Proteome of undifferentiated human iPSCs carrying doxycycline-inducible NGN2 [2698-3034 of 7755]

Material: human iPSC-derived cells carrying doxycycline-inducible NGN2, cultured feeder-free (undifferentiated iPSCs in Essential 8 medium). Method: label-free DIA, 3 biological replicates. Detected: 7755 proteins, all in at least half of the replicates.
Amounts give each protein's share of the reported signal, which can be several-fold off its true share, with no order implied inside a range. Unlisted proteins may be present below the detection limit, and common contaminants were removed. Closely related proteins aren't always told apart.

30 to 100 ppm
AATF [Q9NY61]; ABCC1 [P33527]; ABHD16A [O95870]; ABT1 [Q9ULW3]; ACOT9 [Q9Y305]; ACP2 [P11117]; ADPGK [Q9BRR6]; AGO1 [Q9UL18]; AHCYL1 [O43865]; AIDA [Q96BJ3]; AKAP8 [O43823]; ALG8 [Q9BVK2].
ANAPC7 [Q9UJX3]; APPL1 [Q9UKG1]; ARAP1 [Q96P48]; ARAP3 [Q8WWN8]; ARID1B [Q8NFD5]; ARID2 [Q68CP9]; ARMCX1 [Q9P291]; ARMCX2 [Q7L311]; ASAH1 [Q13510]; ASCC2 [Q9H1I8]; ATRIP [Q8WXE1]; ATXN7L3B [Q96GX2].
AUP1 [Q9Y679]; AURKB [Q96GD4]; BCL2L13 [Q9BXK5]; BCL7B [Q9BQE9]; BCR [P11274]; BIRC6 [Q9NR09]; BRCC3 [P46736]; BRD1 [O95696]; BSCL2 [Q96G97]; BTBD2 [Q9BX70]; CACNA2D1 [P54289]; CAMK2D [Q13557].
CAP2 [P40123]; CARMIL1 [Q5VZK9]; CBFB [Q13951]; CCDC137 [Q6PK04]; CCDC51 [Q96ER9]; CD59 [P13987]; CD81 [P60033]; CDC16 [Q13042]; CDC20 [Q12834]; CDH2 [P19022]; CFL2 [Q9Y281]; CHCHD5 [Q9BSY4].
CHD1 [O14646]; CLASP2 [O75122]; CLPB [Q9H078]; CLPTM1L [Q96KA5]; CLTB [P09497]; COIL [P38432]; CSNK1E [P49674]; CUL5 [Q93034]; CWF19L1 [Q69YN2]; CXXC5 [Q7LFL8]; DAZAP1 [Q96EP5]; DCAKD [Q8WVC6].
DDAH1 [O94760]; DDI2 [Q5TDH0]; DHRS1 [Q96LJ7]; DHRS4 [Q9BTZ2]; DHTKD1 [Q96HY7]; DHX35 [Q9H5Z1]; DHX38 [Q92620]; DLGAP5 [Q15398]; DNAJC19 [Q96DA6]; DOCK7 [Q96N67]; DST [Q03001]; DTL [Q9NZJ0].
DUSP23 [Q9BVJ7]; DYSF [O75923]; ECD [O95905]; ECT2 [Q9H8V3]; EEA1 [Q15075]; EED [O75530]; EIF4EBP1 [Q13541]; EMC4 [Q5J8M3]; EOGT [Q5NDL2]; EPN1 [Q9Y6I3]; EPS15L1 [Q9UBC2]; ETS1 [P14921].
FABP7 [O15540]; FAM50A [Q14320]; FAM98A [Q8NCA5]; FBLN1 [P23142]; FGD4 [Q96M96]; FTO [Q9C0B1]; FUNDC2 [Q9BWH2]; GALK1 [P51570]; GATB [O75879]; GATC [O43716]; GDAP1 [Q8TB36]; GDI1 [P31150].
GEMIN2 [O14893]; GM2A [P17900]; GNAO1 [P09471]; GNL1 [P36915]; GOLPH3 [Q9H4A6]; GPC6 [Q9Y625]; GPRC5B [Q9NZH0]; GTPBP10 [A4D1E9]; GYS1 [P13807]; HAX1 [O00165]; HDGFL3 [Q9Y3E1]; HEATR3 [Q7Z4Q2].
HEBP2 [Q9Y5Z4]; HEXA [P06865]; HGH1 [Q9BTY7]; HLTF [Q14527]; HMBS [P08397]; HMGCR [P04035]; HSD17B11 [Q8NBQ5]; IBA57 [Q5T440]; IFT25 [Q9Y547]; IGBP1 [P78318]; IMPA2 [O14732]; IPO11 [Q9UI26].
KDM2A [Q9Y2K7]; KDM8 [Q8N371]; KDSR [Q06136]; KIF21A [Q7Z4S6]; KIF5C [O60282]; KNOP1 [Q1ED39]; LEO1 [Q8WVC0]; LIMS1 [P48059]; LMAN2L [Q9H0V9]; LRRC8A [Q8IWT6]; LSM5 [Q9Y4Y9]; LYPLAL1 [Q5VWZ2].
LYRM7 [Q5U5X0]; MAN2B1 [O00754]; MAP4K3 [Q8IVH8]; MARK2 [Q7KZI7]; MCRIP1 [C9JLW8]; MED17 [Q9NVC6]; METTL16 [Q86W50]; METTL3 [Q86U44]; MEX3B [Q6ZN04]; MFAP1 [P55081]; MGME1 [Q9BQP7]; MLH1 [P40692].
MMGT1 [Q8N4V1]; MORC3 [Q14149]; MOSPD2 [Q8NHP6]; MPP2 [Q14168]; MRM3 [Q9HC36]; MRPL40 [Q9NQ50]; MRPL46 [Q9H2W6]; MRPS25 [P82663]; MRPS33 [Q9Y291]; MSI2 [Q96DH6]; MTFP1 [Q9UDX5]; MTMR2 [Q13614].
MTOR [P42345]; MYADM [Q96S97]; NBAS [A2RRP1]; NBN [O60934]; NCK2 [O43639]; NDRG3 [Q9UGV2]; NDUFA12 [Q9UI09]; NDUFA5 [Q16718]; NDUFB6 [O95139]; NDUFB7 [P17568]; NDUFB8 [O95169]; NDUFS4 [O43181].
NECAP2 [Q9NVZ3]; NEK3 [P51956]; NELFA [Q9H3P2]; NELFCD [Q8IXH7]; NFS1 [Q9Y697]; NIPBL [Q6KC79]; NQO1 [P15559]; NRM [Q8IXM6]; NSD1 [Q96L73]; NTHL1 [P78549]; NUDT1 [P36639]; NUDT16 [Q96DE0].
NUMB [P49757]; NUP35 [Q8NFH5]; OFD1 [O75665]; ORC2 [Q13416]; ORC3 [Q9UBD5]; ORC4 [O43929]; ORC5 [O43913]; ORMDL1 [Q9P0S3]; OSBPL8 [Q9BZF1]; OSGEP [Q9NPF4]; PAAF1 [Q9BRP4]; PAF1 [Q8N7H5].
PAK1IP1 [Q9NWT1]; PAPSS2 [O95340]; PBXIP1 [Q96AQ6]; PCCB [P05166]; PCYT2 [Q99447]; PELO [Q9BRX2]; PHAX [Q9H814]; PHF3 [Q92576]; PHF6 [Q8IWS0]; PI4K2A [Q9BTU6]; PICALM [Q13492]; PIGU [Q9H490].
PIH1D1 [Q9NWS0]; PIN1 [Q13526]; PIPOX [Q9P0Z9]; PITHD1 [Q9GZP4]; PLCD1 [P51178]; PLCG1 [P19174]; PLOD2 [O00469]; PLXNA1 [Q9UIW2]; PMM1 [Q92871]; PMM2 [O15305]; PNISR [Q8TF01]; POLE3 [Q9NRF9].
POLR3A [O14802]; POLR3C [Q9BUI4]; PPIE [Q9UNP9]; PPME1 [Q9Y570]; PPP2R5C [Q13362]; PPWD1 [Q96BP3]; PRAF2 [O60831]; PRC1 [O43663]; PRKAG1 [P54619]; PRKCA [P17252]; PSME4 [Q14997]; PTGR1 [Q14914].
PTGR2 [Q8N8N7]; PTPN13 [Q12923]; PYGL [P06737]; QRICH1 [Q2TAL8]; QSER1 [Q2KHR3]; RAB3B [P20337]; RAB5C [P51148]; RAB9A [P51151]; RAF1 [P04049]; RBM26 [Q5T8P6]; RBM6 [P78332]; RBMX2 [Q9Y388].
RBPJ [Q06330]; REPS1 [Q96D71]; RMDN3 [Q96TC7]; RNF138 [Q8WVD3]; RNF20 [Q5VTR2]; RNF214 [Q8ND24]; RNF5 [Q99942]; RPF1 [Q9H9Y2]; RPRD1A [Q96P16]; RRP8 [O43159]; RSU1 [Q15404]; RTF1 [Q92541].
RWDD4 [Q6NW29]; SALL1 [Q9NSC2]; SAP130 [Q9H0E3]; SCAF1 [Q9H7N4]; SCLY [Q96I15]; SCYL1 [Q96KG9]; SEC16A [O15027]; SELENOS [Q9BQE4]; SERPINB6 [P35237]; SFRP1 [Q8N474]; SH3BP4 [Q9P0V3]; SH3GLB1 [Q9Y371].
SHMT1 [P34896]; SIGMAR1 [Q99720]; SLC25A12 [O75746]; SLC27A4 [Q6P1M0]; SLC39A10 [Q9ULF5]; SLC4A7 [Q9Y6M7]; SMAD4 [Q13485]; SMARCD2 [Q92925]; SMPDL3B [Q92485]; SMYD5 [Q6GMV2]; SRBD1 [Q8N5C6]; SRPK2 [P78362].
SRRM1 [Q8IYB3]; STK26 [Q9P289]; STX5 [Q13190]; STX8 [Q9UNK0]; SUDS3 [Q9H7L9]; SUMF2 [Q8NBJ7]; SUPT4H1 [P63272]; SYAP1 [Q96A49]; SYNJ2BP [P57105]; TAB1 [Q15750]; TACO1 [Q9BSH4]; TAF7 [Q15545].
TAF9 [Q16594]; TAGLN3 [Q9UI15]; TAOK1 [Q7L7X3]; TARBP2 [Q15633]; TARS2 [Q9BW92]; TATDN1 [Q6P1N9]; TBC1D13 [Q9NVG8]; TCF25 [Q9BQ70]; THAP11 [Q96EK4]; THOC7 [Q6I9Y2]; TK1 [P04183]; TLN2 [Q9Y4G6].
TM7SF2 [O76062]; TMED1 [Q13445]; TMEM109 [Q9BVC6]; TNIK [Q9UKE5]; TOE1 [Q96GM8]; TOM1 [O60784]; TOR1AIP2 [Q8NFQ8]; TRABD [Q9H4I3]; TRAPPC4 [Q9Y296]; TRAPPC6B [Q86SZ2]; TRMT1L [Q7Z2T5]; TRRAP [Q9Y4A5].
TSSC4 [Q9Y5U2]; TTC9C [Q8N5M4]; TUBB3 [Q13509]; TUBGCP2 [Q9BSJ2]; TWF1 [Q12792]; UBAC2 [Q8NBM4]; UBE2H [P62256]; UBL7 [Q96S82]; UFSP2 [Q9NUQ7]; URB1 [O60287]; USP15 [Q9Y4E8]; USP22 [Q9UPT9].
UTP25 [Q68CQ4]; VAC14 [Q08AM6]; VIRMA [Q69YN4]; VPS26A [O75436]; WASHC2C [Q9Y4E1]; WDFY1 [Q8IWB7]; WDR82 [Q6UXN9]; XRCC4 [Q13426]; ZC3H18 [Q86VM9]; ZNF219 [Q9P2Y4]; ZNF512 [Q96ME7]; ZNF532 [Q9HCE3].
ZPR1 [O75312].